ZMO0394 – Uncharacterized protein, Zymomonas mobilis

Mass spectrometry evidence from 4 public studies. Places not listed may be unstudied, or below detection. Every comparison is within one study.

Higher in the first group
* sucrose-adapted growth vs glucose growth, in cell pellets of Zymomonas mobilis ZM4 expressing Caulobacter crescentus glycosyl hydrolase GH3: 3.6-fold (n=3)
* sucrose-adapted growth vs glucose growth, in extracellular fraction (culture supernatant) of Zymomonas mobilis ZM4 expressing Caulobacter crescentus glycosyl hydrolase GH3: 26-fold (n=3)
* 0.3 M ethanol vs untreated minimal medium, in Zymomonas mobilis ZM4 cultures grown anaerobically: 3-fold (n=3)
* 0.8 M ethanol vs untreated minimal medium, in Zymomonas mobilis ZM4 cultures grown anaerobically: 2.6-fold (n=3)
* 0.15 M isobutanol vs untreated minimal medium, in Zymomonas mobilis ZM4 cultures grown anaerobically: 2.2-fold (n=4)

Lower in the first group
* oxygen exposure for 15 min vs anaerobic time zero, in Zymomonas mobilis ZM4 cultures in minimal glucose medium: 3-fold (n=3)
* oxygen exposure for 30 min vs anaerobic time zero, in Zymomonas mobilis ZM4 cultures in minimal glucose medium: 3.7-fold (n=3)
* cellobiose-adapted growth vs glucose growth, in extracellular fraction (culture supernatant) of Zymomonas mobilis ZM4 expressing Caulobacter crescentus glycosyl hydrolase GH3: 3.8-fold (n=3)
* 15 mM NH4Cl added for 120 min vs N2-fixing control without ammonium, in anaerobic minimal-medium cultures of Zymomonas mobilis ZM4 grown on glucose: 1.5-fold (n=2)
* ammonium-limited shift to N2 fixation (2 h) vs ammonium-replete control at 2 h, in anaerobic minimal-medium cultures of Zymomonas mobilis ZM4 grown on glucose: 2.3-fold (n=2)
* 6 h vs first sample during ammonium-limited shift to N2 fixation, in anaerobic minimal-medium cultures of Zymomonas mobilis ZM4 grown on glucose: 4-fold (n=3)